**EPDR1 (Mammalian ependymin-related protein 1), Macaca fascicularis [Q9N0C7]**

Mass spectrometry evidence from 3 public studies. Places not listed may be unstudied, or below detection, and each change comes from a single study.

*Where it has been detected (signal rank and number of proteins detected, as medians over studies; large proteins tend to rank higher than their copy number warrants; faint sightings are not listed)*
• spinal cord; no. 2800 of 5200 (1 study)
• liver; no. 2600 of 4300 (1 study)
• cerebral cortex; no. 3100 of 5300 (1 study)

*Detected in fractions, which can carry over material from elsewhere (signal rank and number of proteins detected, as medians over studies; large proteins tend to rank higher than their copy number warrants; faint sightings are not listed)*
• cerebral cortex, synaptosomes; no. 380 of 7900 (1 study)